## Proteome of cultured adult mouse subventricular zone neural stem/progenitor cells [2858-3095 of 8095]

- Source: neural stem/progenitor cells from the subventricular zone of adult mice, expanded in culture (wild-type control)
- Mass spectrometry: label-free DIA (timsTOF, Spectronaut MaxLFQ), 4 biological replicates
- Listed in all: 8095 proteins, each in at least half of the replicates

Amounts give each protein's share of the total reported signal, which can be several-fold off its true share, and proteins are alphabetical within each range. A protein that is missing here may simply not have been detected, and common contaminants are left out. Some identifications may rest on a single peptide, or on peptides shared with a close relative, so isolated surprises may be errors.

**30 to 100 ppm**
symbol,protein
Aatf,Protein AATF
Abcb6,ATP-binding cassette sub-family B member 6
Acbd3,Golgi resident protein GCP60
Acbd5,Acyl-CoA-binding domain-containing protein 5
Acp2,Lysosomal acid phosphatase
Acsf3,"Malonate--CoA ligase ACSF3, mitochondrial"
Acyp2,Acylphosphatase-2
Adissp,Adipose-secreted signaling protein
Agap1,"Arf-GAP with GTPase, ANK repeat and PH domain-containing protein 1"
Ahcyl2,Putative adenosylhomocysteinase 3
Ak4,"Adenylate kinase 4, mitochondrial"
Aldh16a1,Aldehyde dehydrogenase family 16 member A1
Aldh3a2,Aldehyde dehydrogenase family 3 member A2
Amdhd2,N-acetylglucosamine-6-phosphate deacetylase
Ankrd28,Serine/threonine-protein phosphatase 6 regulatory ankyrin repeat subunit A
Ap3m1,AP-3 complex subunit mu-1
Apc,Adenomatous polyposis coli protein
App,Amyloid-beta precursor protein
Arhgap12,Rho GTPase-activating protein 12
Arhgap21,Rho GTPase-activating protein 21
Arl1,ADP-ribosylation factor-like protein 1
Arl6ip1,ADP-ribosylation factor-like protein 6-interacting protein 1
Arnt2,Aryl hydrocarbon receptor nuclear translocator 2
Arpp19,cAMP-regulated phosphoprotein 19
Astn1,Astrotactin-1
Atp6v1g1,V-type proton ATPase subunit G 1
Atp8a1,Phospholipid-transporting ATPase IA
B3glct,"Beta-1,3-glucosyltransferase"
Bacc1,BPTF-associated chromatin complex component 1
Bak1,Bcl-2 homologous antagonist/killer
Bod1l,Biorientation of chromosomes in cell division protein 1-like 1
Camk1,Calcium/calmodulin-dependent protein kinase type 1
Camsap1,Calmodulin-regulated spectrin-associated protein 1
Carmil1,F-actin-uncapping protein LRRC16A
Ccdc88c,Protein Daple
Cdipt,CDP-diacylglycerol--inositol 3-phosphatidyltransferase
Cdk13,Cyclin-dependent kinase 13
Cdk9,Cyclin-dependent kinase 9
Cdkal1,Threonylcarbamoyladenosine tRNA methylthiotransferase
Cdkn2aip,CDKN2A-interacting protein
Cdr2l,Cerebellar degeneration-related protein 2-like
Cept1,Choline/ethanolaminephosphotransferase 1
Cers2,Ceramide synthase 2
Chaf1b,Chromatin assembly factor 1 subunit B
Chm,Rab proteins geranylgeranyltransferase component A 1
Chmp3,Charged multivesicular body protein 3
Clcc1,Chloride channel CLIC-like protein 1
Cmc1,COX assembly mitochondrial protein homolog
Cnot2,CCR4-NOT transcription complex subunit 2
Cog5,Conserved oligomeric Golgi complex subunit 5
Coro7,Coronin-7
Cox6c,Cytochrome c oxidase subunit 6C
Cpe,Carboxypeptidase E
Cracd,Capping protein-inhibiting regulator of actin dynamics
Crtap,Cartilage-associated protein
Cstf1,Cleavage stimulation factor subunit 1
Ctsa,Lysosomal protective protein
Ctu2,Cytoplasmic tRNA 2-thiolation protein 2
Ddx24,ATP-dependent RNA helicase DDX24
Dip2a,Disco-interacting protein 2 homolog A
Dmxl1,DmX-like protein 1
Dnaaf5,Dynein axonemal assembly factor 5
Dohh,Deoxyhypusine hydroxylase
Dpf2,Zinc finger protein ubi-d4
Dpp8,Dipeptidyl peptidase 8
Drap1,Dr1-associated corepressor
Ech1,"Delta(3,5)-Delta(2,4)-dienoyl-CoA isomerase, mitochondrial"
Edf1,Endothelial differentiation-related factor 1
Ehmt1,Histone-lysine N-methyltransferase EHMT1
Emg1,Ribosomal RNA small subunit methyltransferase NEP1
Enpp4,Bis(5'-adenosyl)-triphosphatase enpp4
Ep400,E1A-binding protein p400
Epb41,Protein 4.1
Eps15,Epidermal growth factor receptor substrate 15
Esyt2,Extended synaptotagmin-2
Exoc5,Exocyst complex component 5
Exoc6b,Exocyst complex component 6B
Exosc8,Exosome complex component RRP43
Focad,Focadhesin
Frg1,Protein FRG1
Gatd3,"Glutamine amidotransferase-like class 1 domain-containing protein 3, mitochondrial"
Gcc2,GRIP and coiled-coil domain-containing protein 2
Gid8,Glucose-induced degradation protein 8 homolog
Glmn,Glomulin
Glrx,Glutaredoxin-1
Golga1,Golgin subfamily A member 1
Gsta4,Glutathione S-transferase A4
Hars2,"Histidine--tRNA ligase, mitochondrial"
Haus5,HAUS augmin-like complex subunit 5
Hddc2,5'-deoxynucleotidase HDDC2
Hint2,Adenosine 5'-monophosphoramidase HINT2
Hirip3,HIRA-interacting protein 3
Hm13,Signal peptide peptidase
Hsd17b8,(3R)-3-hydroxyacyl-CoA dehydrogenase
Hypk,Huntingtin-interacting protein K
Inpp1,Inositol polyphosphate 1-phosphatase
Ipo8,Importin-8
Isy1,Pre-mRNA-splicing factor ISY1 homolog
Kifbp,KIF-binding protein
Lrch3,DISP complex protein LRCH3
Man2a1,Alpha-mannosidase 2
Man2a2,Alpha-mannosidase 2x
Map3k20,Mitogen-activated protein kinase kinase kinase 20
Mapk3,Mitogen-activated protein kinase 3
Mapre2,Microtubule-associated protein RP/EB family member 2
Mark3,MAP/microtubule affinity-regulating kinase 3
Mavs,Mitochondrial antiviral-signaling protein
Mcm3ap,Germinal-center associated nuclear protein
Mcts1,Malignant T-cell-amplified sequence 1
Med12,Mediator of RNA polymerase II transcription subunit 12
Med4,Mediator of RNA polymerase II transcription subunit 4
Mesd,LRP chaperone MESD
Mios,GATOR2 complex protein MIOS
Mocs3,Adenylyltransferase and sulfurtransferase MOCS3
Morf4l1,Mortality factor 4-like protein 1
Mrpl21,Large ribosomal subunit protein bL21m
Mrpl43,Large ribosomal subunit protein mL43
Mrps2,Small ribosomal subunit protein uS2m
Mtco1,Cytochrome c oxidase subunit 1
Naa30,N-alpha-acetyltransferase 30
Nav1,Neuron navigator 1
Nck2,Cytoplasmic protein NCK2
Ndufa11,NADH dehydrogenase [ubiquinone] 1 alpha subcomplex subunit 11
Ndufaf2,NADH dehydrogenase [ubiquinone] 1 alpha subcomplex assembly factor 2
Nek7,Serine/threonine-protein kinase Nek7
Neurl4,Neuralized-like protein 4
Nfs1,Cysteine desulfurase
Nle1,Notchless protein homolog 1
Noa1,Nitric oxide-associated protein 1
Noc2l,Nucleolar complex protein 2 homolog
Nol10,Nucleolar protein 10
Nol11,Nucleolar protein 11
Npas3,Neuronal PAS domain-containing protein 3
Npepl1,Probable aminopeptidase NPEPL1
Nr3c1,Glucocorticoid receptor
Nubp1,Cytosolic Fe-S cluster assembly factor NUBP1
Nudt10/Nudt11,Diphosphoinositol polyphosphate phosphohydrolase 3-alpha
Nudt16l1,Tudor-interacting repair regulator protein
Nudt2,Bis(5'-nucleosyl)-tetraphosphatase [asymmetrical]
Nudt9,"ADP-ribose pyrophosphatase, mitochondrial"
Osbpl11,Oxysterol-binding protein-related protein 11
P3h1,Prolyl 3-hydroxylase 1
Pak4,Serine/threonine-protein kinase PAK 4
Pank4,4'-phosphopantetheine phosphatase
Pard3,Partitioning defective 3 homolog
Pdcl,Phosducin-like protein
Pex14,Peroxisomal membrane protein PEX14
Pgghg,Protein-glucosylgalactosylhydroxylysine glucosidase
Pigt,GPI-anchor transamidase component PIGT
Pik3c2a,Phosphatidylinositol 4-phosphate 3-kinase C2 domain-containing subunit alpha
Plin2,Perilipin-2
Plxnb1,Plexin-B1
Pno1,RNA-binding protein PNO1
Polr1a,DNA-directed RNA polymerase I subunit RPA1
Polr2g,DNA-directed RNA polymerase II subunit RPB7
Ppif,"Peptidyl-prolyl cis-trans isomerase F, mitochondrial"
Ppox,Protoporphyrinogen oxidase
Ppp1r2,Protein phosphatase inhibitor 2
Ppp4r3b,Serine/threonine-protein phosphatase 4 regulatory subunit 3B
Ppt1,Palmitoyl-protein thioesterase 1
Prkag1,5'-AMP-activated protein kinase subunit gamma-1
Prkca,Protein kinase C alpha type
Prkci,Protein kinase C iota type
Prpf38b,Pre-mRNA-splicing factor 38B
Prune1,Exopolyphosphatase PRUNE1
Psmg2,Proteasome assembly chaperone 2
Ptpn12,Tyrosine-protein phosphatase non-receptor type 12
Ptrhd1,Putative peptidyl-tRNA hydrolase PTRHD1
Pwp1,Periodic tryptophan protein 1 homolog
Pxdn,Peroxidasin homolog
Qrich1,Transcriptional regulator QRICH1
Qser1,Glutamine and serine-rich protein 1
Rab8b,Ras-related protein Rab-8B
Rabl6,Rab-like protein 6
Ralgapb,Ral GTPase-activating protein subunit beta
Rbm12b2,RNA-binding protein 12B-B
Rbm19,Probable RNA-binding protein 19
Rbm22,Pre-mRNA-splicing factor RBM22
Rcor1,REST corepressor 1
Rer1,Protein RER1
Rfx4,Transcription factor RFX4
Rhot2,Mitochondrial Rho GTPase 2
Rilpl1,RILP-like protein 1
Riox2,Ribosomal oxygenase 2
Rnf126,E3 ubiquitin-protein ligase RNF126
Rnf214,RING finger protein 214
Rpl37a,Large ribosomal subunit protein eL43
Rragb,Ras-related GTP-binding protein B
Rrp7a,Ribosomal RNA-processing protein 7 homolog A
Rtf1,RNA polymerase-associated protein RTF1 homolog
S100a10,Protein S100-A10
Sbds,Ribosome maturation protein SBDS
Scoc,Short coiled-coil protein
Scyl1,N-terminal kinase-like protein
Sec14l1,SEC14-like protein 1
Seh1l,Nucleoporin SEH1
Shoc2,Leucine-rich repeat protein SHOC-2
Shprh,E3 ubiquitin-protein ligase SHPRH
Sil1,Nucleotide exchange factor SIL1
Sirpa,Tyrosine-protein phosphatase non-receptor type substrate 1
Slc12a9,Solute carrier family 12 member 9
Smc5,Structural maintenance of chromosomes protein 5
Smg1,Serine/threonine-protein kinase SMG1
Smpd1,Sphingomyelin phosphodiesterase
Sort1,Sortilin
Sox5,Transcription factor SOX-5
Spcs1,Signal peptidase complex subunit 1
Strbp,Spermatid perinuclear RNA-binding protein
Stx7,Syntaxin-7
Syt11,Synaptotagmin-11
Tbc1d13,TBC1 domain family member 13
Thoc7,THO complex subunit 7 homolog
Tmem209,Transmembrane protein 209
Tmem214,Transmembrane protein 214
Tnpo2,Transportin-2
Tnrc6b,Trinucleotide repeat-containing gene 6B protein
Tor1a,Torsin-1A
Tox4,TOX high mobility group box family member 4
Tpbg,Trophoblast glycoprotein
Trim33,E3 ubiquitin-protein ligase TRIM33
Trmt1,tRNA (guanine(26)-N(2))-dimethyltransferase
Trp53i11,Tumor protein p53-inducible protein 11
Ttc5,Tetratricopeptide repeat protein 5
Ube4a,Ubiquitin conjugation factor E4 A
Uhrf2,E3 ubiquitin-protein ligase UHRF2
Urb1,Nucleolar pre-ribosomal-associated protein 1
Usp28,Ubiquitin carboxyl-terminal hydrolase 28
Usp40,Ubiquitin carboxyl-terminal hydrolase 40
Usp48,Ubiquitin carboxyl-terminal hydrolase 48
Usp8,Ubiquitin carboxyl-terminal hydrolase 8
Utp25,U3 small nucleolar RNA-associated protein 25 homolog
Vps33b,Vacuolar protein sorting-associated protein 33B
Vps50,Syndetin
Wdr37,WD repeat-containing protein 37
Xrn1,5'-3' exoribonuclease 1
Ythdc2,3'-5' RNA helicase YTHDC2
Zc3h11a,Zinc finger CCCH domain-containing protein 11A
Znrd2,Protein ZNRD2